# BT_2753, Putative transmembrane protein, Bacteroides thetaiotaomicron

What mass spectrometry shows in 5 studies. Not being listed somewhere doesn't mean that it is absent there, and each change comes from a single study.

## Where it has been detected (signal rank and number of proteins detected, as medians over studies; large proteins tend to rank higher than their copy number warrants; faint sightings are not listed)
cultured cells (Bacteroides thetaiotaomicron with Agathobacter rectalis) — #920 of 2000 (1 study)
cultured cells — #1000 of 2000 (3 studies, 150 to 1200)

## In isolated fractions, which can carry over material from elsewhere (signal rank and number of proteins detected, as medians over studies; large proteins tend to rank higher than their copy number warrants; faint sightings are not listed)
cultured cells, outer membrane vesicles — #34 of 760 (1 study)
cultured cells, membranes — #310 of 3200 (1 study)

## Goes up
co-culture with Agathobacter rectalis vs mono-culture — Bacteroides thetaiotaomicron grown anaerobically in mGAM medium — 1.6× (n=4)
glucose-6-phosphate dehydrogenase (BT1221) deletion vs wild type — outer membrane vesicles from cultures of Bacteroides thetaiotaomicron VPI-5482 — 1.8× (n=5)